4'-Phosphopantothenic acid

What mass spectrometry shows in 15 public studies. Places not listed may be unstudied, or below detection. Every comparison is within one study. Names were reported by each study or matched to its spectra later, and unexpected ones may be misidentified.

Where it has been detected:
  blood serum (Homo sapiens)  2 studies
  kidney (Mus musculus)  2 studies
  liver (Mus musculus)  2 studies
  infected red blood cells (Plasmodium falciparum with Homo sapiens)  2 studies
  cultured cells (Bacillus subtilis)  1 study
  cultured cells (Escherichia coli)  1 study
  OVCAR-8 cells (Homo sapiens)  1 study
  NCI/ADR-RES cells (Homo sapiens)  1 study
  cerebrospinal fluid (Homo sapiens)  1 study
  cecal contents (Mus musculus)  1 study
  stress erythroid progenitors (Mus musculus)  1 study
  feces (Mus musculus)  1 study
  heart (Mus musculus)  1 study
  spleen (Mus musculus)  1 study

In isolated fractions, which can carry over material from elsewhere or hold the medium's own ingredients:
  culture medium (Homo sapiens)  1 study

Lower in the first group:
  MMV000073 vs DMSO, in trophozoite-stage Plasmodium falciparum 3D7 parasites in cultured human red blood cells: 2.1× (n=4)
  MMV397264 vs DMSO, in trophozoite-stage Plasmodium falciparum 3D7 parasites in cultured human red blood cells: 2.5× (n=4)
  OSM-S-313 vs DMSO, in trophozoite-stage Plasmodium falciparum 3D7 parasites in cultured human red blood cells: 2.6× (n=4)
  0.15 mM MnCl2 for 60 min vs untreated, yqgC sodA deletion, in Bacillus subtilis CU1065 cells grown in LB: 4.4× (n=3)
  11 Gy irradiation vs no irradiation, both after saline infusion, in liver of adult mice: 1.9× (n=4)